Title: Compounds identified in solid-phase-extracted dissolved organic matter from Hawaiian coastal seawater (SMART survey)

Dissolved organic matter in coastal seawater sampled around Hawaii in 2019 was concentrated on PPL, a styrene-divinylbenzene solid-phase sorbent. It was then profiled by untargeted LC-MS/MS. Compounds were named by matching fragment spectra to public libraries, which recognise only a small part of the molecules present in seawater.

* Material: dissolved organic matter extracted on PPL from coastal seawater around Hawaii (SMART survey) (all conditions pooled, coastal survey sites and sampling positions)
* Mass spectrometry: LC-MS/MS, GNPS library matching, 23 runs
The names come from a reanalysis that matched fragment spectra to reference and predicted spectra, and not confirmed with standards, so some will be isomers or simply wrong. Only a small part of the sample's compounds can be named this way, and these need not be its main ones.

Dihydroactinidiolide: found in 23 of 23 runs; Loliolide: found in 23 of 23 runs; N-Acetylglucosamine: found in 14 of 23 runs; N6-Succinyladenosine: found in 11 of 23 runs; Riboflavin: found in 4 of 23 runs; Irgarol: found in 3 of 23 runs; Palythine: found in 2 of 23 runs.

Loliolide and dihydroactinidiolide come from the breakdown of carotenoid pigments made by algae. Palythine is a mycosporine-like amino acid, a UV-screening compound made by corals and algae, and riboflavin is a vitamin released by marine microbes. Irgarol is a triazine herbicide used in antifouling boat paints, which points to human inputs at some coastal sites.